TG 20:3_34:1

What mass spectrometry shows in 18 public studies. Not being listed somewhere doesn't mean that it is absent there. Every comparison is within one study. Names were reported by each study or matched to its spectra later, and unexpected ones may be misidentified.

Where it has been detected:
  blood plasma (Homo sapiens)	4 studies
  liver (Mus musculus)	2 studies
  blood plasma (Mus musculus)	2 studies
  blood serum (Homo sapiens)	1 study
  umbilical cord blood plasma (Homo sapiens)	1 study
  MCF-7 cells (Homo sapiens)	1 study
  T-47D cells (Homo sapiens)	1 study
  feces (Homo sapiens)	1 study
  A549 cells (Homo sapiens)	1 study
  T3M4 cells (Homo sapiens)	1 study
  bone marrow-derived macrophages (Mus musculus)	1 study
  liver tumor (Mus musculus)	1 study
  white adipose tissue (Myotis lucifugus)	1 study
  liver (Rattus norvegicus)	1 study

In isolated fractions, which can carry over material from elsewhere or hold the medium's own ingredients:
  SH-SY5Y cells, endolysosomes (Homo sapiens)	1 study

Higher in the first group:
  bone marrow-derived macrophages from male C57BL/6J mice; acetylated LDL preload vs untreated: 7-fold (n=4)
  bone marrow-derived macrophages from male C57BL/6J mice; TLR3 ligand (48 h) vs untreated: 20-fold (n=4)
  bone marrow-derived macrophages from male C57BL/6J mice; TLR4 ligand (48 h) vs untreated: 25-fold (n=4)
  bone marrow-derived macrophages from male C57BL/6J mice; TLR2 ligand (48 h) vs no ligand, both preloaded with acetylated LDL: 1.8-fold (n=4); this study has 4 more such comparisons
  bone marrow-derived macrophages differentiated in culture from C57BL/6J mice; TLR3 ligand (24 h) vs untreated: 4.2-fold (n=4)
  bone marrow-derived macrophages differentiated in culture from C57BL/6J mice; TLR4 ligand (24 h) vs untreated: 2.2-fold (n=4)
  bone marrow-derived macrophages differentiated in culture from C57BL/6J mice; TLR3 ligand (48 h) vs untreated: 20-fold (n=4)
  bone marrow-derived macrophages differentiated in culture from C57BL/6J mice; TLR4 ligand (48 h) vs untreated: 6.5-fold (n=4)
  bone marrow-derived macrophages differentiated in culture from C57BL/6J mice; TLR7 ligand (48 h) vs untreated: 2-fold (n=4)
  bone marrow-derived macrophages from C57BL/6J mice; TLR2 ligand (48 h) vs untreated, wild type: 1.7-fold (n=4)
  bone marrow-derived macrophages from C57BL/6J mice; TLR3 ligand (48 h) vs untreated, wild type: 11-fold (n=3)
  bone marrow-derived macrophages from C57BL/6J mice; TLR4 ligand (48 h) vs untreated, wild type: 7.6-fold (n=4)
  bone marrow-derived macrophages from C57BL/6J mice; TLR2 ligand (48 h) vs untreated, TRIF knockout: 1.6-fold (n=4); this study has 2 more such comparisons
  bone marrow-derived macrophages from C57BL/6J mice; TLR2 ligand (48 h) vs untreated: 1.7-fold (n=4)
  bone marrow-derived macrophages from C57BL/6J mice; TLR3 ligand (48 h) vs untreated: 27-fold (n=4)
  bone marrow-derived macrophages from C57BL/6J mice; TLR4 ligand (48 h) vs untreated: 10-fold (n=4)
  bone marrow-derived macrophages from C57BL/6J mice; TLR7 ligand (48 h) vs untreated: 4.9-fold (n=4); this study has 2 more such comparisons
  bone marrow-derived macrophages from C57BL/6J mice, wild-type; interferon-gamma vs untreated: 2-fold (n=4)
  bone marrow-derived macrophages from C57BL/6J mice, wild-type; TLR3 ligand vs untreated: 9.1-fold (n=4)
  bone marrow-derived macrophages from C57BL/6J mice, wild-type; TLR4 ligand vs untreated: 3-fold (n=4)
  bone marrow-derived macrophages from C57BL/6J mice, wild-type; TLR4 ligand plus interferon-gamma vs untreated: 11-fold (n=4); this study has 3 more such comparisons
  liver of adult male C57BL/6N mice; high fat diet vs control diet, both PBS injected: 9.9-fold (n=4)
  liver of adult male mice; chronic 10% CCl4 vs olive oil control: 2.7-fold (n=6)
  human MCF-7 breast cancer cells; giredestrant (7 days) vs DMSO: 3.2-fold (n=4)
  human MCF-7 breast cancer cells; giredestrant (14 days) vs DMSO: 2-fold (n=4)
  human MCF-7 breast cancer cells; giredestrant (1 nM, 7 days) vs DMSO: 3.3-fold (n=4)
  human MCF-7 breast cancer cells; palbociclib (200 nM, 7 days) vs DMSO: 2.6-fold (n=4)
  human MCF-7 breast cancer cells; giredestrant plus palbociclib (7 days) vs DMSO: 11-fold (n=4)
  human T-47D breast cancer cells; giredestrant (1 nM, 7 days) vs DMSO: 1.5-fold (n=4)
  human T-47D breast cancer cells; giredestrant plus palbociclib (7 days) vs DMSO: 2.1-fold (n=4)

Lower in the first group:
  plasma of mice bearing A375 human melanoma xenografts; long-chain triglyceride ketogenic diet vs control diet: 1.9-fold (n=11)
  plasma of mice bearing A375 human melanoma xenografts; LCT-MCT ketogenic diet vs control diet: 1.9-fold (n=10)
  plasma of mice bearing WM3000 human melanoma xenografts; long-chain triglyceride ketogenic diet vs control diet: 1.8-fold (n=12)
  plasma of mice bearing WM3311 human melanoma xenografts; long-chain triglyceride ketogenic diet vs control diet: 2-fold (n=10)
  plasma of mice bearing WM47 human melanoma xenografts; LCT-MCT ketogenic diet vs control diet: 1.6-fold (n=7)